Title: rplP, 50S ribosomal protein L16, Aggregatibacter aphrophilus [A0A0K1N2C9]

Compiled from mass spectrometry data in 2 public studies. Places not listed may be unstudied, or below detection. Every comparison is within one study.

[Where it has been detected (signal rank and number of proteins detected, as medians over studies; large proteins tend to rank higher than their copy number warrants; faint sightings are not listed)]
cultured cells  rank 99 of 1600 (1 study)

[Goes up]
immortalized human gingival keratinocyte HGEK-16 cells | HK83 Δhcp vs wild-type HK83, both with A. actinomycetemcomitans JP2 | 4.7× (n=6)
immortalized human gingival keratinocyte HGEK-16 cells | HK83 Δtle5 Δglh vs wild-type HK83, both with A. actinomycetemcomitans JP2 | 7.6× (n=6)